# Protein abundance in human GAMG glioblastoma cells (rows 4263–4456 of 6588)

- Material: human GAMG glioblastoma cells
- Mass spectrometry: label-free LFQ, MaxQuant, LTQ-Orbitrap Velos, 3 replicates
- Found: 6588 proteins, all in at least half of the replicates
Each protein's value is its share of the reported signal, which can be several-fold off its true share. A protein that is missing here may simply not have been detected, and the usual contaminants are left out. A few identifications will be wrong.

{"rank": 4263, "gene_name": "HDAC3", "protein_name": "Histone deacetylase 3", "abundance (ppm)": 17}
{"rank": 4264, "gene_name": "SLC4A1AP", "protein_name": "Kanadaptin", "abundance (ppm)": 17}
{"rank": 4265, "gene_name": "SCLY", "protein_name": "Selenocysteine lyase", "abundance (ppm)": 17}
{"rank": 4266, "gene_name": "RNGTT", "protein_name": "mRNA-capping enzyme", "abundance (ppm)": 17}
{"rank": 4267, "gene_name": "MFF", "protein_name": "Mitochondrial fission factor", "abundance (ppm)": 17}
{"rank": 4268, "gene_name": "ING2", "protein_name": "Inhibitor of growth protein 2", "abundance (ppm)": 17}
{"rank": 4269, "gene_name": "PMS1", "protein_name": "PMS1 protein homolog 1", "abundance (ppm)": 17}
{"rank": 4270, "gene_name": "BRD3", "protein_name": "Bromodomain-containing protein 3", "abundance (ppm)": 17}
{"rank": 4271, "gene_name": "SETD1A", "protein_name": "Histone-lysine N-methyltransferase SETD1A", "abundance (ppm)": 17}
{"rank": 4272, "gene_name": "FADS3", "protein_name": "Fatty acid desaturase 3", "abundance (ppm)": 17}
{"rank": 4273, "gene_name": "STK25", "protein_name": "Serine/threonine-protein kinase 25", "abundance (ppm)": 17}
{"rank": 4274, "gene_name": "NAA30", "protein_name": "N-alpha-acetyltransferase 30", "abundance (ppm)": 17}
{"rank": 4275, "gene_name": "NFXL1", "protein_name": "NF-X1-type zinc finger protein NFXL1", "abundance (ppm)": 17}
{"rank": 4276, "gene_name": "TMBIM1", "protein_name": "Protein lifeguard 3", "abundance (ppm)": 17}
{"rank": 4277, "gene_name": "TMEM168", "protein_name": "Transmembrane protein 168", "abundance (ppm)": 17}
{"rank": 4278, "gene_name": "TMA7", "protein_name": "Translation machinery-associated protein 7", "abundance (ppm)": 17}
{"rank": 4279, "gene_name": "PPCDC", "protein_name": "Phosphopantothenoylcysteine decarboxylase", "abundance (ppm)": 17}
{"rank": 4280, "gene_name": "XPNPEP3", "protein_name": "Xaa-Pro aminopeptidase 3", "abundance (ppm)": 17}
{"rank": 4281, "gene_name": "PTER", "protein_name": "N-acetyltaurine hydrolase", "abundance (ppm)": 17}
{"rank": 4282, "gene_name": "NDUFB4", "protein_name": "NADH dehydrogenase [ubiquinone] 1 beta subcomplex subunit 4", "abundance (ppm)": 17}
{"rank": 4283, "gene_name": "MYL6B", "protein_name": "Myosin light chain 6B", "abundance (ppm)": 17}
{"rank": 4284, "gene_name": "TOMM5", "protein_name": "Mitochondrial import receptor subunit TOM5 homolog", "abundance (ppm)": 17}
{"rank": 4285, "gene_name": "BABAM1", "protein_name": "BRISC and BRCA1-A complex member 1", "abundance (ppm)": 17}
{"rank": 4286, "gene_name": "STRIP1", "protein_name": "Striatin-interacting protein 1", "abundance (ppm)": 17}
{"rank": 4287, "gene_name": "ARL4C", "protein_name": "ADP-ribosylation factor-like protein 4C", "abundance (ppm)": 17}
{"rank": 4288, "gene_name": "PARP12", "protein_name": "Protein mono-ADP-ribosyltransferase PARP12", "abundance (ppm)": 17}
{"rank": 4289, "gene_name": "MTM1", "protein_name": "Myotubularin", "abundance (ppm)": 17}
{"rank": 4290, "gene_name": "EP300", "protein_name": "Histone acetyltransferase p300", "abundance (ppm)": 17}
{"rank": 4291, "gene_name": "CALCOCO2", "protein_name": "Calcium-binding and coiled-coil domain-containing protein 2", "abundance (ppm)": 17}
{"rank": 4292, "gene_name": "TK1", "protein_name": "Thymidine kinase, cytosolic", "abundance (ppm)": 17}
{"rank": 4293, "gene_name": "ERCC6", "protein_name": "DNA excision repair protein ERCC-6", "abundance (ppm)": 17}
{"rank": 4294, "gene_name": "GON7", "protein_name": "EKC/KEOPS complex subunit GON7", "abundance (ppm)": 17}
{"rank": 4295, "gene_name": "PPP2R5C", "protein_name": "Serine/threonine-protein phosphatase 2A 56 kDa regulatory subunit gamma isoform", "abundance (ppm)": 17}
{"rank": 4296, "gene_name": "MARCHF6", "protein_name": "E3 ubiquitin-protein ligase MARCHF6", "abundance (ppm)": 17}
{"rank": 4297, "gene_name": "CDK9", "protein_name": "Cyclin-dependent kinase 9", "abundance (ppm)": 17}
{"rank": 4298, "gene_name": "KBTBD6", "protein_name": "Kelch repeat and BTB domain-containing protein 6", "abundance (ppm)": 17}
{"rank": 4299, "gene_name": "ERCC4", "protein_name": "DNA repair endonuclease XPF", "abundance (ppm)": 17}
{"rank": 4300, "gene_name": "WIPI2", "protein_name": "WD repeat domain phosphoinositide-interacting protein 2", "abundance (ppm)": 17}
{"rank": 4301, "gene_name": "DUSP11", "protein_name": "RNA/RNP complex-1-interacting phosphatase", "abundance (ppm)": 17}
{"rank": 4302, "gene_name": "NISCH", "protein_name": "Nischarin", "abundance (ppm)": 17}
{"rank": 4303, "gene_name": "MEA1", "protein_name": "Male-enhanced antigen 1", "abundance (ppm)": 17}
{"rank": 4304, "gene_name": "SCFD2", "protein_name": "Sec1 family domain-containing protein 2", "abundance (ppm)": 17}
{"rank": 4305, "gene_name": "MTPAP", "protein_name": "Poly(A) RNA polymerase, mitochondrial", "abundance (ppm)": 17}
{"rank": 4306, "gene_name": "GLCE", "protein_name": "D-glucuronyl C5-epimerase", "abundance (ppm)": 17}
{"rank": 4307, "gene_name": "RSBN1", "protein_name": "Lysine-specific demethylase 9", "abundance (ppm)": 17}
{"rank": 4308, "gene_name": "MRPL20", "protein_name": "Large ribosomal subunit protein bL20m", "abundance (ppm)": 17}
{"rank": 4309, "gene_name": "AGPAT4", "protein_name": "1-acyl-sn-glycerol-3-phosphate acyltransferase delta", "abundance (ppm)": 17}
{"rank": 4310, "gene_name": "ZER1", "protein_name": "Protein zer-1 homolog", "abundance (ppm)": 17}
{"rank": 4311, "gene_name": "DYRK1A", "protein_name": "Dual specificity tyrosine-phosphorylation-regulated kinase 1A", "abundance (ppm)": 17}
{"rank": 4312, "gene_name": "DCUN1D5", "protein_name": "DCN1-like protein 5", "abundance (ppm)": 17}
{"rank": 4313, "gene_name": "RAB4A", "protein_name": "Ras-related protein Rab-4A", "abundance (ppm)": 17}
{"rank": 4314, "gene_name": "ENG", "protein_name": "Endoglin", "abundance (ppm)": 17}
{"rank": 4315, "gene_name": "COG4", "protein_name": "Conserved oligomeric Golgi complex subunit 4", "abundance (ppm)": 17}
{"rank": 4316, "gene_name": "SLC30A1", "protein_name": "Proton-coupled zinc antiporter SLC30A1", "abundance (ppm)": 17}
{"rank": 4317, "gene_name": "RPL10", "protein_name": "Putative uncharacterized protein RPL10", "abundance (ppm)": 17}
{"rank": 4318, "gene_name": "DESI1", "protein_name": "Desumoylating isopeptidase 1", "abundance (ppm)": 17}
{"rank": 4319, "gene_name": "MIX23", "protein_name": "Protein MIX23", "abundance (ppm)": 17}
{"rank": 4320, "gene_name": "MED27", "protein_name": "Mediator of RNA polymerase II transcription subunit 27", "abundance (ppm)": 17}
{"rank": 4321, "gene_name": "MBOAT2", "protein_name": "Membrane-bound glycerophospholipid O-acyltransferase 2", "abundance (ppm)": 17}
{"rank": 4322, "gene_name": "ACADS", "protein_name": "Short-chain specific acyl-CoA dehydrogenase, mitochondrial", "abundance (ppm)": 17}
{"rank": 4323, "gene_name": "CCM2", "protein_name": "Cerebral cavernous malformations 2 protein", "abundance (ppm)": 17}
{"rank": 4324, "gene_name": "PSMG3", "protein_name": "Proteasome assembly chaperone 3", "abundance (ppm)": 17}
{"rank": 4325, "gene_name": "CFDP1", "protein_name": "Craniofacial development protein 1", "abundance (ppm)": 17}
{"rank": 4326, "gene_name": "GEMIN8", "protein_name": "Gem-associated protein 8", "abundance (ppm)": 17}
{"rank": 4327, "gene_name": "TAMM41", "protein_name": "Phosphatidate cytidylyltransferase, mitochondrial", "abundance (ppm)": 17}
{"rank": 4328, "gene_name": "GPATCH8", "protein_name": "G patch domain-containing protein 8", "abundance (ppm)": 17}
{"rank": 4329, "gene_name": "BCLAF3", "protein_name": "BCLAF1 and THRAP3 family member 3", "abundance (ppm)": 17}
{"rank": 4330, "gene_name": "GDAP1", "protein_name": "Ganglioside-induced differentiation-associated protein 1", "abundance (ppm)": 16}
{"rank": 4331, "gene_name": "MRPL11", "protein_name": "Large ribosomal subunit protein uL11m", "abundance (ppm)": 16}
{"rank": 4332, "gene_name": "SLMAP", "protein_name": "Sarcolemmal membrane-associated protein", "abundance (ppm)": 16}
{"rank": 4333, "gene_name": "ZFAND1", "protein_name": "AN1-type zinc finger protein 1", "abundance (ppm)": 16}
{"rank": 4334, "gene_name": "SPATA20", "protein_name": "Spermatogenesis-associated protein 20", "abundance (ppm)": 16}
{"rank": 4335, "gene_name": "PTMA", "protein_name": "Prothymosin alpha", "abundance (ppm)": 16}
{"rank": 4336, "gene_name": "MIF4GD", "protein_name": "MIF4G domain-containing protein", "abundance (ppm)": 16}
{"rank": 4337, "gene_name": "VPS37C", "protein_name": "Vacuolar protein sorting-associated protein 37C", "abundance (ppm)": 16}
{"rank": 4338, "gene_name": "KIF22", "protein_name": "Kinesin-like protein KIF22", "abundance (ppm)": 16}
{"rank": 4339, "gene_name": "SLC26A6", "protein_name": "Solute carrier family 26 member 6", "abundance (ppm)": 16}
{"rank": 4340, "gene_name": "GTPBP6", "protein_name": "Putative GTP-binding protein 6", "abundance (ppm)": 16}
{"rank": 4341, "gene_name": "PDZD11", "protein_name": "PDZ domain-containing protein 11", "abundance (ppm)": 16}
{"rank": 4342, "gene_name": "ATG2B", "protein_name": "Autophagy-related protein 2 homolog B", "abundance (ppm)": 16}
{"rank": 4343, "gene_name": "TP53BP2", "protein_name": "Apoptosis-stimulating of p53 protein 2", "abundance (ppm)": 16}
{"rank": 4344, "gene_name": "PPP2R3A", "protein_name": "Serine/threonine-protein phosphatase 2A regulatory subunit B'' subunit alpha", "abundance (ppm)": 16}
{"rank": 4345, "gene_name": "ABI2", "protein_name": "Abl interactor 2", "abundance (ppm)": 16}
{"rank": 4346, "gene_name": "AGAP3", "protein_name": "Arf-GAP with GTPase, ANK repeat and PH domain-containing protein 3", "abundance (ppm)": 16}
{"rank": 4347, "gene_name": "MSI2", "protein_name": "RNA-binding protein Musashi homolog 2", "abundance (ppm)": 16}
{"rank": 4348, "gene_name": "ACBD6", "protein_name": "Acyl-CoA-binding domain-containing protein 6", "abundance (ppm)": 16}
{"rank": 4349, "gene_name": "NUP35", "protein_name": "Nucleoporin NUP35", "abundance (ppm)": 16}
{"rank": 4350, "gene_name": "CHD3", "protein_name": "Chromodomain-helicase-DNA-binding protein 3", "abundance (ppm)": 16}
{"rank": 4351, "gene_name": "AIDA", "protein_name": "Axin interactor, dorsalization-associated protein", "abundance (ppm)": 16}
{"rank": 4352, "gene_name": "MED1", "protein_name": "Mediator of RNA polymerase II transcription subunit 1", "abundance (ppm)": 16}
{"rank": 4353, "gene_name": "BNIP1", "protein_name": "Vesicle transport protein SEC20", "abundance (ppm)": 16}
{"rank": 4354, "gene_name": "TMEM205", "protein_name": "Transmembrane protein 205", "abundance (ppm)": 16}
{"rank": 4355, "gene_name": "CCNB1", "protein_name": "G2/mitotic-specific cyclin-B1", "abundance (ppm)": 16}
{"rank": 4356, "gene_name": "INPP5D", "protein_name": "Phosphatidylinositol 3,4,5-trisphosphate 5-phosphatase 1", "abundance (ppm)": 16}
{"rank": 4357, "gene_name": "DENND4A", "protein_name": "C-myc promoter-binding protein", "abundance (ppm)": 16}
{"rank": 4358, "gene_name": "PRKAR2B", "protein_name": "cAMP-dependent protein kinase type II-beta regulatory subunit", "abundance (ppm)": 16}
{"rank": 4359, "gene_name": "RRM2B", "protein_name": "Ribonucleoside-diphosphate reductase subunit M2 B", "abundance (ppm)": 16}
{"rank": 4360, "gene_name": "SLC4A2", "protein_name": "Anion exchange protein 2", "abundance (ppm)": 16}
{"rank": 4361, "gene_name": "MOCS3", "protein_name": "Adenylyltransferase and sulfurtransferase MOCS3", "abundance (ppm)": 16}
{"rank": 4362, "gene_name": "SARS2", "protein_name": "Serine--tRNA ligase, mitochondrial", "abundance (ppm)": 16}
{"rank": 4363, "gene_name": "HSPBP1", "protein_name": "Hsp70-binding protein 1", "abundance (ppm)": 16}
{"rank": 4364, "gene_name": "CCDC134", "protein_name": "Coiled-coil domain-containing protein 134", "abundance (ppm)": 16}
{"rank": 4365, "gene_name": "SRR", "protein_name": "Serine racemase", "abundance (ppm)": 16}
{"rank": 4366, "gene_name": "USP30", "protein_name": "Ubiquitin carboxyl-terminal hydrolase 30", "abundance (ppm)": 16}
{"rank": 4367, "gene_name": "IFT56", "protein_name": "Intraflagellar transport protein 56", "abundance (ppm)": 16}
{"rank": 4368, "gene_name": "AVL9", "protein_name": "Late secretory pathway protein AVL9 homolog", "abundance (ppm)": 16}
{"rank": 4369, "gene_name": "CHMP1B", "protein_name": "Charged multivesicular body protein 1b", "abundance (ppm)": 16}
{"rank": 4370, "gene_name": "SIAE", "protein_name": "Sialate O-acetylesterase", "abundance (ppm)": 16}
{"rank": 4371, "gene_name": "RNF25", "protein_name": "E3 ubiquitin-protein ligase RNF25", "abundance (ppm)": 16}
{"rank": 4372, "gene_name": "FKBP7", "protein_name": "Peptidyl-prolyl cis-trans isomerase FKBP7", "abundance (ppm)": 16}
{"rank": 4373, "gene_name": "HYCC1", "protein_name": "Hyccin", "abundance (ppm)": 16}
{"rank": 4374, "gene_name": "FSD1", "protein_name": "Fibronectin type III and SPRY domain-containing protein 1", "abundance (ppm)": 16}
{"rank": 4375, "gene_name": "PODXL", "protein_name": "Podocalyxin", "abundance (ppm)": 16}
{"rank": 4376, "gene_name": "RAP2C", "protein_name": "Ras-related protein Rap-2c", "abundance (ppm)": 16}
{"rank": 4377, "gene_name": "LLPH", "protein_name": "Protein LLP homolog", "abundance (ppm)": 16}
{"rank": 4378, "gene_name": "NDUFB1", "protein_name": "NADH dehydrogenase [ubiquinone] 1 beta subcomplex subunit 1", "abundance (ppm)": 16}
{"rank": 4379, "gene_name": "USP20", "protein_name": "Ubiquitin carboxyl-terminal hydrolase 20", "abundance (ppm)": 16}
{"rank": 4380, "gene_name": "DCTD", "protein_name": "Deoxycytidylate deaminase", "abundance (ppm)": 16}
{"rank": 4381, "gene_name": "STX8", "protein_name": "Syntaxin-8", "abundance (ppm)": 16}
{"rank": 4382, "gene_name": "MAP3K4", "protein_name": "Mitogen-activated protein kinase kinase kinase 4", "abundance (ppm)": 16}
{"rank": 4383, "gene_name": "BRAP", "protein_name": "BRCA1-associated protein", "abundance (ppm)": 16}
{"rank": 4384, "gene_name": "POLR3A", "protein_name": "DNA-directed RNA polymerase III subunit RPC1", "abundance (ppm)": 16}
{"rank": 4385, "gene_name": "TMEM245", "protein_name": "Transmembrane protein 245", "abundance (ppm)": 16}
{"rank": 4386, "gene_name": "RPAP2", "protein_name": "Putative RNA polymerase II subunit B1 CTD phosphatase RPAP2", "abundance (ppm)": 16}
{"rank": 4387, "gene_name": "PCF11", "protein_name": "Pre-mRNA cleavage complex 2 protein Pcf11", "abundance (ppm)": 16}
{"rank": 4388, "gene_name": "ERCC1", "protein_name": "DNA excision repair protein ERCC-1", "abundance (ppm)": 16}
{"rank": 4389, "gene_name": "TWSG1", "protein_name": "Twisted gastrulation protein homolog 1", "abundance (ppm)": 16}
{"rank": 4390, "gene_name": "IMP3", "protein_name": "U3 small nucleolar ribonucleoprotein protein IMP3", "abundance (ppm)": 16}
{"rank": 4391, "gene_name": "B4GALT7", "protein_name": "Beta-1,4-galactosyltransferase 7", "abundance (ppm)": 16}
{"rank": 4392, "gene_name": "ECT2", "protein_name": "Protein ECT2", "abundance (ppm)": 16}
{"rank": 4393, "gene_name": "CACTIN", "protein_name": "Splicing factor Cactin", "abundance (ppm)": 16}
{"rank": 4394, "gene_name": "ARL15", "protein_name": "ADP-ribosylation factor-like protein 15", "abundance (ppm)": 16}
{"rank": 4395, "gene_name": "GTF3C2", "protein_name": "General transcription factor 3C polypeptide 2", "abundance (ppm)": 16}
{"rank": 4396, "gene_name": "SHC1", "protein_name": "SHC-transforming protein 1", "abundance (ppm)": 16}
{"rank": 4397, "gene_name": "ABCB8", "protein_name": "Mitochondrial potassium channel ATP-binding subunit", "abundance (ppm)": 15}
{"rank": 4398, "gene_name": "NSMCE3", "protein_name": "Non-structural maintenance of chromosomes element 3 homolog", "abundance (ppm)": 15}
{"rank": 4399, "gene_name": "RNASEH2C", "protein_name": "Ribonuclease H2 subunit C", "abundance (ppm)": 15}
{"rank": 4400, "gene_name": "ADAM17", "protein_name": "Disintegrin and metalloproteinase domain-containing protein 17", "abundance (ppm)": 15}
{"rank": 4401, "gene_name": "CDK8", "protein_name": "Cyclin-dependent kinase 8", "abundance (ppm)": 15}
{"rank": 4402, "gene_name": "DKFZp434J046", "protein_name": "Uncharacterized protein DKFZp434J046", "abundance (ppm)": 15}
{"rank": 4403, "gene_name": "REPS1", "protein_name": "RalBP1-associated Eps domain-containing protein 1", "abundance (ppm)": 15}
{"rank": 4404, "gene_name": "POLR2G", "protein_name": "DNA-directed RNA polymerase II subunit RPB7", "abundance (ppm)": 15}
{"rank": 4405, "gene_name": "YY1", "protein_name": "Transcriptional repressor protein YY1", "abundance (ppm)": 15}
{"rank": 4406, "gene_name": "OSBPL10", "protein_name": "Oxysterol-binding protein-related protein 10", "abundance (ppm)": 15}
{"rank": 4407, "gene_name": "NME3", "protein_name": "Nucleoside diphosphate kinase 3", "abundance (ppm)": 15}
{"rank": 4408, "gene_name": "SNAPIN", "protein_name": "SNARE-associated protein Snapin", "abundance (ppm)": 15}
{"rank": 4409, "gene_name": "CENPH", "protein_name": "Centromere protein H", "abundance (ppm)": 15}
{"rank": 4410, "gene_name": "G6PC3", "protein_name": "Glucose-6-phosphatase 3", "abundance (ppm)": 15}
{"rank": 4411, "gene_name": "MYO19", "protein_name": "Unconventional myosin-XIX", "abundance (ppm)": 15}
{"rank": 4412, "gene_name": "HSCB", "protein_name": "Iron-sulfur cluster co-chaperone protein HscB", "abundance (ppm)": 15}
{"rank": 4413, "gene_name": "DNM1", "protein_name": "Dynamin-1", "abundance (ppm)": 15}
{"rank": 4414, "gene_name": "POLDIP3", "protein_name": "Polymerase delta-interacting protein 3", "abundance (ppm)": 15}
{"rank": 4415, "gene_name": "INTS8", "protein_name": "Integrator complex subunit 8", "abundance (ppm)": 15}
{"rank": 4416, "gene_name": "SARAF", "protein_name": "Store-operated calcium entry-associated regulatory factor", "abundance (ppm)": 15}
{"rank": 4417, "gene_name": "GRK6", "protein_name": "G protein-coupled receptor kinase 6", "abundance (ppm)": 15}
{"rank": 4418, "gene_name": "RBBP6", "protein_name": "E3 ubiquitin-protein ligase RBBP6", "abundance (ppm)": 15}
{"rank": 4419, "gene_name": "DERL1", "protein_name": "Derlin-1", "abundance (ppm)": 15}
{"rank": 4420, "gene_name": "CLN3", "protein_name": "Battenin", "abundance (ppm)": 15}
{"rank": 4421, "gene_name": "GGPS1", "protein_name": "Geranylgeranyl pyrophosphate synthase", "abundance (ppm)": 15}
{"rank": 4422, "gene_name": "TMEM63B", "protein_name": "Mechanosensitive cation channel TMEM63B", "abundance (ppm)": 15}
{"rank": 4423, "gene_name": "TOX4", "protein_name": "TOX high mobility group box family member 4", "abundance (ppm)": 15}
{"rank": 4424, "gene_name": "EEF2K", "protein_name": "Eukaryotic elongation factor 2 kinase", "abundance (ppm)": 15}
{"rank": 4425, "gene_name": "NFAT5", "protein_name": "Nuclear factor of activated T-cells 5", "abundance (ppm)": 15}
{"rank": 4426, "gene_name": "CEP131", "protein_name": "Centrosomal protein of 131 kDa", "abundance (ppm)": 15}
{"rank": 4427, "gene_name": "CEP170B", "protein_name": "Centrosomal protein of 170 kDa protein B", "abundance (ppm)": 15}
{"rank": 4428, "gene_name": "PPL", "protein_name": "Periplakin", "abundance (ppm)": 15}
{"rank": 4429, "gene_name": "CCDC51", "protein_name": "Mitochondrial potassium channel", "abundance (ppm)": 15}
{"rank": 4430, "gene_name": "SLC25A17", "protein_name": "Peroxisomal membrane protein PMP34", "abundance (ppm)": 15}
{"rank": 4431, "gene_name": "PNPLA2", "protein_name": "Patatin-like phospholipase domain-containing protein 2", "abundance (ppm)": 15}
{"rank": 4432, "gene_name": "SGTB", "protein_name": "Small glutamine-rich tetratricopeptide repeat-containing protein beta", "abundance (ppm)": 15}
{"rank": 4433, "gene_name": "SPPL2A", "protein_name": "Signal peptide peptidase-like 2A", "abundance (ppm)": 15}
{"rank": 4434, "gene_name": "FAM120B", "protein_name": "Constitutive coactivator of peroxisome proliferator-activated receptor gamma", "abundance (ppm)": 15}
{"rank": 4435, "gene_name": "PSPH", "protein_name": "Phosphoserine phosphatase", "abundance (ppm)": 15}
{"rank": 4436, "gene_name": "PNPLA8", "protein_name": "Calcium-independent phospholipase A2-gamma", "abundance (ppm)": 15}
{"rank": 4437, "gene_name": "GSTM4", "protein_name": "Glutathione S-transferase Mu 4", "abundance (ppm)": 15}
{"rank": 4438, "gene_name": "FRG1", "protein_name": "Protein FRG1", "abundance (ppm)": 15}
{"rank": 4439, "gene_name": "INTS10", "protein_name": "Integrator complex subunit 10", "abundance (ppm)": 15}
{"rank": 4440, "gene_name": "RTN1", "protein_name": "Reticulon-1", "abundance (ppm)": 15}
{"rank": 4441, "gene_name": "ATE1", "protein_name": "Arginyl-tRNA--protein transferase 1", "abundance (ppm)": 15}
{"rank": 4442, "gene_name": "CGAS", "protein_name": "Cyclic GMP-AMP synthase", "abundance (ppm)": 15}
{"rank": 4443, "gene_name": "CHCHD2/CHCHD2P9", "protein_name": "Coiled-coil-helix-coiled-coil-helix domain-containing protein 2", "abundance (ppm)": 15}
{"rank": 4444, "gene_name": "MYBL2", "protein_name": "Myb-related protein B", "abundance (ppm)": 15}
{"rank": 4445, "gene_name": "FCHSD1", "protein_name": "F-BAR and double SH3 domains protein 1", "abundance (ppm)": 15}
{"rank": 4446, "gene_name": "PIP5K1A", "protein_name": "Phosphatidylinositol 4-phosphate 5-kinase type-1 alpha", "abundance (ppm)": 15}
{"rank": 4447, "gene_name": "BRD2", "protein_name": "Bromodomain-containing protein 2", "abundance (ppm)": 15}
{"rank": 4448, "gene_name": "OSBPL2", "protein_name": "Oxysterol-binding protein-related protein 2", "abundance (ppm)": 15}
{"rank": 4449, "gene_name": "CTIF", "protein_name": "CBP80/20-dependent translation initiation factor", "abundance (ppm)": 15}
{"rank": 4450, "gene_name": "LYSMD2", "protein_name": "LysM and putative peptidoglycan-binding domain-containing protein 2", "abundance (ppm)": 15}
{"rank": 4451, "gene_name": "SPEN", "protein_name": "Msx2-interacting protein", "abundance (ppm)": 15}
{"rank": 4452, "gene_name": "USP32", "protein_name": "Ubiquitin carboxyl-terminal hydrolase 32", "abundance (ppm)": 15}
{"rank": 4453, "gene_name": "KNOP1", "protein_name": "Lysine-rich nucleolar protein 1", "abundance (ppm)": 15}
{"rank": 4454, "gene_name": "ZC3H14", "protein_name": "Zinc finger CCCH domain-containing protein 14", "abundance (ppm)": 15}
{"rank": 4455, "gene_name": "TIMM29", "protein_name": "Mitochondrial import inner membrane translocase subunit Tim29", "abundance (ppm)": 15}
{"rank": 4456, "gene_name": "CUEDC1", "protein_name": "CUE domain-containing protein 1", "abundance (ppm)": 15}